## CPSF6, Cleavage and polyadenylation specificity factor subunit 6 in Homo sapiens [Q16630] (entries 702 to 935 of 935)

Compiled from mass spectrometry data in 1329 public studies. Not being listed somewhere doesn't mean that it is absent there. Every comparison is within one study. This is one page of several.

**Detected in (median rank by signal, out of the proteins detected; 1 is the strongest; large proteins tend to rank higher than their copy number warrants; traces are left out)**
placental villi — #1700 of 3200 (1 study)
heart — #1800 of 3500 (2 studies, 900 to 2600)
left ventricle myocardium — #1600 of 2800 (1 study)
skin-derived mast cells — #1900 of 4100 (1 study)
cerebellum — #1800 of 3700 (4 studies, 1400 to 2600)
rectal cancer — #1900 of 4000 (1 study)
pancreatic stroma — #2200 of 5300 (1 study)
pancreatic tumor epithelium — #1700 of 3200 (1 study)
olfactory bulb — #1600 of 2700 (1 study)
skull — #2000 of 4200 (2 studies)
nasal mucosa — #1900 of 4000 (1 study)
high-grade glioma — #1800 of 3500 (2 studies, 1100 to 2500)
hepatocyte spheroids — #1800 of 3400 (2 studies, 1600 to 1900)
OKF6/TERT1 cells — #2000 of 4100 (1 study)
myoblasts (Homo sapiens with Zika virus) — #1800 of 3300 (1 study)
iPSC-derived macrophages — #2100 of 4500 (4 studies, 1300 to 2400)
urothelial tumoroids — #1900 of 3800 (1 study)
hippocampal graft (Homo sapiens with Mus musculus) — #2700 of 7600 (1 study)
glioblastoma tumor — #1700 of 3100 (1 study)
uterine fluid — #1500 of 2400 (1 study)
cytotrophoblast progenitor cells — #1700 of 2900 (1 study)
subcutaneous adipose tissue — #2000 of 3900 (3 studies, 1400 to 2300)
liver — #2200 of 4800 (18 studies, middle half 1600 to 2800)
cultured breast cell line — #2600 of 6900 (1 study)
MCF7-TR cells — #1800 of 3100 (1 study)
pelvis bone marrow — #2400 of 5500 (1 study)
brown adipocytes — #1800 of 3100 (1 study)
tumor interstitial fluid — #1500 of 2200 (1 study)
adipocytes — #1800 of 3000 (1 study)
HBLAK cells — #1600 of 2400 (1 study)
esophageal epithelium — #1600 of 2500 (1 study)
skeletal muscle myotubes — #1900 of 3400 (2 studies, 1800 to 2000)
skull bone marrow — #2200 of 4300 (1 study)
exocrine pancreas parenchyma — #1600 of 2500 (1 study)
KM12L4a cells — #2500 of 5600 (1 study)
heart left ventricle — #2800 of 6800 (2 studies, 2200 to 3400)
bile duct — #2300 of 4600 (1 study)
right atrium — #2500 of 5200 (2 studies, 2400 to 2600)
anterior lens capsule — #2600 of 5500 (1 study)
fibroblastic foci — #1800 of 2700 (1 study)
coronary artery smooth muscle cells — #2100 of 3600 (2 studies, 1900 to 2300)
adrenal gland — #3000 of 6900 (2 studies, 2200 to 3700)
cardiac fibroblasts — #2200 of 3900 (1 study)
pleura — #2600 of 5500 (1 study)
colon submucosa/wall — #2000 of 3000 (1 study)
brain — #2500 of 4900 (4 studies, 1600 to 3600)
RERF-LC-KJ cells — #2000 of 3300 (1 study)
dorsolateral prefrontal cortex — #1900 of 2800 (1 study)
Tig120 fibroblasts — #2100 of 3500 (1 study)
right atrial appendage — #2300 of 3900 (1 study)
skeletal muscle — #2600 of 5100 (1 study)
interventricular septum — #2700 of 5400 (1 study)
limbal epithelial stem cells — #2400 of 4100 (1 study)
left atrium — #2800 of 5300 (1 study)
LM2 cells — #3300 of 7400 (1 study)
HFF cells infected with parasites (Toxoplasma gondii with Homo sapiens) — #2500 of 4000 (1 study)
left ventricle — #3000 of 5600 (4 studies, 2600 to 4100)
thoracic aorta — #3300 of 6800 (1 study)
SCaBER cells — #3000 of 5400 (1 study)
mesangial cells — #3400 of 6800 (1 study)
CA1 region of hippocampus — #3000 of 5300 (1 study)
cerebral cortex — #3100 of 5600 (3 studies, 1800 to 3700)
temporal cortex — #2900 of 4800 (2 studies, 2800 to 3000)
perirhinal cortex — #3000 of 4900 (1 study)
vertebra bone marrow — #3200 of 5400 (1 study)
substantia nigra — #3300 of 5200 (1 study)
carotid atherosclerotic plaque — #3000 of 4400 (1 study)
liver spheroids — #3700 of 5900 (1 study)
myocardium — #3800 of 6000 (1 study)

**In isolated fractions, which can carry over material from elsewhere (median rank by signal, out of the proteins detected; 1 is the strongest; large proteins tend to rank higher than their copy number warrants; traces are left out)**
BEAS-2B cells, nucleus — #150 of 3600 (1 study)
SU-DHL-5 cells, chromatin — #180 of 3400 (1 study)
U2OS cells, nucleus — #170 of 3100 (1 study)
HEK293F cells, nucleus — #260 of 5100 (1 study)
HEK293T cells, FUS droplets — #190 of 2400 (1 study)
HEK293 cells, exported nanoparticle-condensate complexes — #210 of 2500 (1 study)
naive pluripotent stem cells, chromatin — #330 of 5600 (1 study)
HEK293T cells, gel filtration complex fractions — #180 of 1500 (1 study)
MDA-MB-231 cells, nucleus — #330 of 4600 (1 study)
RPE1 cells, chromatin — #340 of 4600 (1 study)
Huh7 cells, nucleus — #340 of 4200 (1 study)
MCF7 cells, extracellular vesicles — #280 of 2600 (1 study)
KE-37 cells, centrosomes — #360 of 3000 (1 study)
fibroblasts, nucleus — #590 of 6600 (1 study)
HD-MB03 cells, nucleus — #340 of 2200 (1 study)
HEK293 cells, nucleus — #260 of 1200 (1 study)
rhabdomyosarcoma cells, membranes — #490 of 4500 (1 study)
fibroblasts, nucleus (Homo sapiens with Murine respirovirus) — #620 of 6600 (1 study)
Huh7 cells, cytoplasm — #590 of 5700 (1 study)
HEK293 cells, nucleoplasm — #490 of 3700 (2 studies, 420 to 560)
KBM-7 cells, chromatin — #460 of 3200 (1 study)
engineered vascular tissue, ECM-enriched extract (guanidine) — #770 of 7800 (1 study)
REH cells, nucleus — #320 of 1400 (1 study)
HL-60 cells, SMA-resistant membranes — #330 of 1400 (1 study)
HCT116 cells, culture medium — #470 of 2500 (1 study)
RPE1 cells, DNA-protein cross-links — #450 of 2200 (1 study)
kidney organoids, cellular fraction — #640 of 4100 (1 study)
BLaER1 cells, chromatin — #690 of 4800 (1 study)
fetal cortex cerebroids, soluble ECM fraction — #530 of 2800 (1 study)
HCT116 cells, nucleus — #580 of 3100 (4 studies, 250 to 940)
HEK293 cells, soluble fraction — #740 of 4300 (1 study)
LS1034 cells, culture medium — #870 of 5700 (1 study)
HEK293 cells, Sarkosyl-soluble fraction — #680 of 3300 (1 study)
Jurkat cells, nucleus — #520 of 1900 (1 study)
OMM2.5 cells, extracellular vesicles — #480 of 1600 (1 study)
MDS-L cells, nucleus — #590 of 2400 (1 study)
K562 cells, NP-40-soluble fraction — #880 of 5400 (1 study)
HEK293F cells, sucrose cushion pellet — #550 of 2000 (1 study)
fibroblasts, mitochondria — #600 of 2300 (1 study)
HIPEC cells, extracellular vesicles — #600 of 2200 (1 study)
SH-SY5Y cells, cell surface — #620 of 2300 (1 study)
MEG-01 cells, secretome — #640 of 2300 (1 study)
pancreatic cancer cell lines, culture medium — #900 of 4100 (1 study)
colorectal cancer cell lines, culture medium — #910 of 4100 (1 study)
brain microvascular endothelial cells, extracellular vesicles — #770 of 2900 (1 study)
kidney organoids, extracellular matrix — #880 of 3500 (1 study)
engineered vascular tissue, soluble extract — #1300 of 8100 (1 study)
IMR-90 cells, soluble fraction — #1300 of 7100 (1 study)
NGP cells, plasma membrane — #1200 of 5500 (1 study)
virions (Zaire ebolavirus with Homo sapiens) — #920 of 3300 (1 study)
LAPC-4 cells, extracellular vesicles — #1200 of 5600 (1 study)
iPSC-derived cardiac fibroblast matrix, decellularized extracellular matrix — #1200 of 5700 (1 study)
HBEC34-KT cells, culture medium — #1200 of 5000 (1 study)
ASC52telo cells, extracellular vesicles — #1000 of 3700 (1 study)
lung cancer cell lines, culture medium — #1100 of 4100 (1 study)
cancer-associated fibroblasts, culture medium — #1200 of 4100 (1 study)
HEK293 cells, chromatin — #1300 of 4500 (1 study)
glioblastoma cells, mitochondria-associated membranes — #1800 of 7500 (1 study)
HEK293T cells, microsomes — #1700 of 6400 (1 study)
cerebral cortex, microvessels — #1800 of 6100 (1 study)

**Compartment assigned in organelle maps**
nucleus — U2OS cells, NCI-H1568 cells, NCI-H1975 cells, NCI-H2009 cells, NCI-H727 cells, HEK293 cells, SGBS preadipocytes, THP-1 cells, HCT116 cells, CFBE41o- cells

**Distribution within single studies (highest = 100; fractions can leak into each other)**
PC-3 cells 100, RERF-LC-KJ cells 21, ABC-1 cells 9
embryoid bodies 100, induced pluripotent stem cells 76, foreskin fibroblasts 45
embryonic stem cells 100, 2102Ep cells 57, foreskin fibroblasts 18
stromal vascular fraction 100, white adipose tissue 50, adipocytes 26
HPAC cells 100, SW1990 cells 83, Panc 10.05 cells 71, AsPC-1 cells 63, down to PANC-1 cells 48
PANC-1 cells 100, PANC-1 and stellate cell co-culture 84
fractions of neural stem cells: nucleus 100, whole 32, cytosol 22
fractions of HEK293T cells: whole 100, microsomes 81, REEP5-positive ER membrane vesicles 27
fractions of HEK293T cells: whole 100, microsomes 60, SEC61b-positive ER membrane vesicles 53
fractions of MDA-MB-231 cells: small extracellular vesicles 100, large extracellular vesicles 81, motile vesicles 64, blebbisomes 46

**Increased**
primary human brain astrocytes cultured from healthy cortical tissue | HIV-1 and SARS-CoV-2 co-infection vs mock | 1.4× (n=3)
human cerebral organoids derived from stem cells | day 43 vs day 0 of differentiation | 1.4× (n=4)
esophageal epithelial biopsies from adults | eosinophilic esophagitis vs healthy control | 1.9× (n=10)
human Huh7 hepatoma cells | MERS-CoV infection (24 h) vs mock | 1.4× (n=3)
polysomes isolated from human Huh7 cells | poliovirus (3 h) vs mock | 4.5× (n=3)
polysomes isolated from human Huh7 cells | poliovirus (4 h) vs mock | 6.1× (n=3)
human induced pluripotent stem cells 201B7 vs human dermal fibroblasts HDF1388 in culture | iPSC 201B7 vs parental dermal fibroblasts | quantified only in iPSC (n=3)
small extracellular vesicles from the supernatant of human iPSC-derived astrocytes | JC polyomavirus infection (day 21) vs mock infection | quantified only in JCPyV D21 (n=4)
small extracellular vesicles from the supernatant of human iPSC-derived astrocytes | JC polyomavirus infection (day 28) vs mock infection | quantified only in JCPyV D28 (n=4)
culture medium of human kidney PDGFRβ+ mesenchymal cells | TGF-β1 (72 h) vs untreated | 1.4× (n=3)
liver tissue from patients with hepatocellular carcinoma | hepatocellular carcinoma tumor vs adjacent non-tumor tissue | 2.3× (n=124)
liver tissue of hepatocellular carcinoma patients | hepatocellular carcinoma tumor vs matched adjacent non-tumor tissue | 1.5× (n=8)
extracellular vesicles secreted by human MOLM-14 acute myeloid leukemia cells | 100 nM crenolanib vs DMSO control | 1.6× (n=3)
extracellular vesicles secreted by human MOLM-14 acute myeloid leukemia cells | 10 nM crenolanib plus 50 nM HPI-1 vs DMSO control | 1.5× (n=3)
formalin-fixed paraffin-embedded pancreas tissue from people | acinar cell carcinoma vs normal | 2.2× (n=9)
formalin-fixed paraffin-embedded pancreas tissue from people | pancreatoblastoma vs normal | 3.2× (n=9)
formalin-fixed paraffin-embedded soft tissue sarcoma tumours from patients | synovial sarcoma vs undifferentiated pleomorphic sarcoma | 1.5× (n=8)
culture supernatant of human THP-1 cells | TNF plus cycloheximide (24 h) vs before treatment | 1.5× (n=4)
culture supernatant of human U937 cells | TNF plus Smac mimetic plus IDN-6556 (7 h) vs untreated | 2.7× (n=4)

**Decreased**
human ASC/TERT1 adipose-derived mesenchymal stem cells carrying an empty vector | osteogenic induction for 14 days vs growth medium (day 0), mock control cells | 1.5× (n=3)
human bone marrow-derived mesenchymal stromal cells expanded in culture | adipogenic differentiation (14 days) vs undifferentiated | 2× (n=5)
10-week cortical organoids differentiated from human induced pluripotent stem cells vs human induced pluripotent stem cells (UCLiOO017-A-1 line) | cortical organoids (BrainPhys medium) vs undifferentiated iPSCs | 2.4× (n=3)
normal human dermal fibroblasts cultured in vitro | conversion into adipocyte-like cells vs non-converted fibroblasts | 2.1× (n=6)
human neocortex-derived neuroepithelial stem cell cultures | 90 days of differentiation vs undifferentiated stem cells | 1.6× (n=3)
conditioned medium of human DiFi colorectal cancer cells | 3D bioreactor vs 2D plate culture, supermeres | quantified only in Supermere 2D (n=3)
urea-soluble insoluble fraction of human HEK293 cells transfected with huntingtin exon 1 constructs | Httex1 72Q-GFP vs GFP alone | 1.9× (n=3)
human induced pluripotent stem cells undergoing hepatogenic differentiation | day 12 of hepatogenic differentiation vs day 0 undifferentiated | 2.3× (n=4)
human induced pluripotent stem cells undergoing hepatogenic differentiation | day 12 of HC3X differentiation vs day 0 undifferentiated | 2.9× (n=4)
human induced pluripotent stem cells undergoing hepatogenic differentiation | day 20 of HC3X differentiation vs day 0 undifferentiated | 2.5× (n=4)
human HMC3 microglial cells | Torin2 (24 h) vs DMSO | 2× (n=3)
human hTERT RPE-1 retinal pigment epithelial cells | ionizing radiation-induced senescence vs proliferating cells | 1.7× (n=4)
human hiPSC-derived Ngn2-induced neurons vs human hiPSCs | Ngn2-induced neurons (18 days) vs hiPSCs | 1.7× (n=2)
day-12 induced neurons derived from human H9 embryonic stem cells | ATG12 knockout vs wild type | 1.3× (n=3)
human iPSC-derived NGN2-induced glial-free excitatory neurons (igNeurons) differentiated from iPSCs | day 40 neurons vs undifferentiated iPSCs | 3× (n=3)
human iPSC-derived cardiomyocytes | day 60 vs day 5 of maturation, cTnC D65A mutant | 4.4× (n=3)
human Ff-I01 iPSCs differentiated into hepatocyte-like cells in 2D culture | day 7 of differentiation vs day 0 iPSCs | 1.4× (n=3)
human Ff-I01 iPSCs differentiated into hepatocyte-like cells in 2D culture | day 11 of differentiation vs day 0 iPSCs | 1.4× (n=3)
human Ff-I01 iPSCs differentiated into hepatocyte-like cells in 2D culture | day 13 of differentiation vs day 0 iPSCs | 1.7× (n=3)
human Ff-I01 iPSCs differentiated into hepatocyte-like cells in 2D culture | day 17 of differentiation vs day 0 iPSCs | 2.9× (n=2)
human Ff-I01 iPSCs differentiated into hepatocyte-like cells in 2D culture | day 21 of differentiation vs day 0 iPSCs | 2.6× (n=3)
monocyte-derived myeloid cells from healthy human blood donors vs monocytes from healthy human blood donors | M1 macrophages vs monocytes | 2.9× (n=3)
monocyte-derived myeloid cells from healthy human blood donors vs monocytes from healthy human blood donors | M2 macrophages vs monocytes | 3.3× (n=3)
human MDA-MB-231 breast cancer cells | palbociclib (7 days) vs DMSO, in serum-containing medium | 1.7× (n=2)
human MDA-MB-231 breast cancer cells | palbociclib (7 days) vs DMSO, serum-free medium for the last 24 h | 1.5× (n=3)
human MDA-MB-435 cells | CPYPP (10 µM, 24 h) vs untreated | 2.4× (n=2)
human OVCAR3 ovarian cancer cells | wheldone (1 µM, 24 h) vs DMSO | 1.6× (n=3)
pancreatic cells differentiated in vitro from human embryonic stem cell line HUES8 | day 59 duct-like organoids vs day 13 pancreatic progenitors | 1.6× (n=3)
human ReNcell neural stem cells differentiated into neurons | day 8 vs day 0 of neuronal induction, 2D culture | 1.4× (n=2)
human ReNcell neural stem cells differentiated into neurons | day 18 vs day 0 of neuronal induction, 2D culture | 1.8× (n=2)
human ReNcell neural stem cells differentiated into neurons | day 3 vs day 0 of neuronal induction, 3D culture | 1.3× (n=2)
human ReNcell neural stem cells differentiated into neurons | day 8 vs day 0 of neuronal induction, 3D culture | 1.3× (n=2)
human ReNcell neural stem cells differentiated into neurons | day 18 vs day 0 of neuronal induction, 3D culture | 1.4× (n=2)
human SH-SY5Y neuroblastoma cells | retinoic acid in 10% FBS for 6 days vs undifferentiated | 1.6× (n=3)
culture supernatant of human THP-1 cells | TNF plus cycloheximide (4 h) vs before treatment | 2× (n=4)
human U-2 OS osteosarcoma cells | CPSF6 knockdown vs non-silencing control, both at 37 °C | 28× (n=4)
human U-2 OS osteosarcoma cells | CPSF6 knockdown vs non-silencing control, both at 32 °C | 35× (n=4)
human U-2 OS osteosarcoma cells | CPSF6 knockdown vs non-silencing control, both at 39 °C | 30× (n=4)
tissue-engineered human veins | reconditioning with whole blood vs decellularized | 1.3× (n=15)
human WI-38 fibroblast cells | aging vs control | 1.7×

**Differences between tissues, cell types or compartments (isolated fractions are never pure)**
Homo sapiens | embryonal carcinoma cells vs foreskin fibroblasts | 3.3× higher (n=3)
Homo sapiens | primary adipocytes vs stromal vascular fraction | 3.9× lower (n=7)
Homo sapiens culture medium | CAF secretome vs colorectal cancer cell secretome | 1.4× lower (n=9)
Homo sapiens CD4+ T cells | membrane/organelle fraction vs cytosol, resting cells | 2.4× higher (n=3)
Homo sapiens cultured cells | nucleus vs cytoplasm in mock-infected cells | 7× higher (n=4)
conditioned medium of human DiFi colorectal cancer cells | supermeres vs extracellular vesicle pellet, 2D culture | 6× higher (n=3)
Homo sapiens | embryonic stem cells vs foreskin fibroblasts | 5.5× higher (n=3)
Homo sapiens | fibroblasts vs iPSCs | 1.7× lower (n=3)
Homo sapiens | foreskin fibroblasts vs H9 embryonic stem cells | 1.3× lower (n=3)
Homo sapiens | foreskin fibroblasts vs HS980 embryonic stem cells | 1.5× lower (n=3)
Homo sapiens foreskin fibroblasts | nuclear vs cytoplasmic fraction, mock-infected | 1.5× higher (n=3)
Homo sapiens HEK293F cells | nuclear fraction vs cytoplasmic fraction | 15× higher (n=4)
human HEK293T cells expressing cleavable epitope-tagged SEC61b | microsomes vs cell lysate | 1.7× lower (n=3)
Homo sapiens iPSC-derived cortical neurons | neurites vs somata, wild-type ZNF804A | 2.4× lower (n=5)
sorted cells of the IDH1-mutant astrocytoma-derived line LGG275 after growth factor withdrawal | CD44-negative GLAST-negative oligodendrocyte-like cells vs CD44-positive GLAST-positive astrocyte-like cells | 1.8× higher (n=3)
Homo sapiens | low-density vs normal-density neutrophils, both from G-CSF-treated donors | 2× higher (n=6)
Homo sapiens | low-density vs normal-density neutrophils, both after surgery | 3.3× higher (n=4)
extracellular vesicles from human MDA-MB-231 breast cancer cells | MoVes vs small EVs | 1.5× lower (n=3)
human neural stem cells | nucleus vs whole cell input | 3.1× higher (n=4)
human neural stem cells | nucleus vs cytosol | 4.5× higher (n=4)
Homo sapiens | RKO cells vs iPSCs | 1.5× lower (n=3)
human SW480 colorectal cancer cells | small extracellular vesicles vs cell lysate | quantified only in SW480 lysate (n=3)
human SW480 colorectal cancer cells | small membrane-bound remnants vs cell lysate | quantified only in SW480 lysate (n=3)
human SW620 colorectal cancer cells | small membrane-bound remnants vs cell lysate | quantified only in SW620 lysate (n=3)
Homo sapiens | whole adipose tissue vs stromal vascular fraction | 1.9× lower (n=7)

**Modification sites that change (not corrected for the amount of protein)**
S181 phosphorylation (Q16630): human PANC-1 pancreatic carcinoma cells | vvDD-IL2 vaccinia virus infection vs mock | 2.7× higher (n=4)
S511 phosphorylation (Q16630): human PANC-1 pancreatic carcinoma cells | vvDD-IL2 vaccinia virus infection vs mock | 2.5× higher (n=4)
S513 phosphorylation (Q16630): human PANC-1 pancreatic carcinoma cells | vvDD-IL2 vaccinia virus infection vs mock | 1.7× higher (n=4)
S513 phosphorylation (Q16630): differentiated human SGBS adipocytes at day 12 vs human SGBS preadipocytes | differentiated adipocytes (solvent) vs preadipocytes | quantified only in solvent (n=4)
T404 phosphorylation (Q16630): human HCT116 cells | Salmonella infection (2 h) vs uninfected | 1.6× higher (n=3)
T407 phosphorylation (Q16630): human retinal pigment epithelial cells | okadaic acid vs untreated | 1.4× higher (n=3)
T407 phosphorylation (Q16630): human RPE1 epithelial cells | DYRK1B-SFB overexpression (doxycycline, 36 h) vs DYRK1B control line | 1.4× lower (n=2)
T407 phosphorylation (Q16630): human RPE-1 retinal pigment epithelial cells | DYRK1A(WT)-SFB overexpression vs parental | 1.8× higher (n=4)
T407 phosphorylation (Q16630): human RPE-1 retinal pigment epithelial cells | kinase-dead DYRK1A(K188R)-SFB vs wild-type DYRK1A-SFB overexpression | 1.7× lower (n=4)
T407 phosphorylation (Q16630): human pluripotent stem cells differentiating into cerebral organoids | 8 days vs 0 min of differentiation | 1.3× higher (n=4)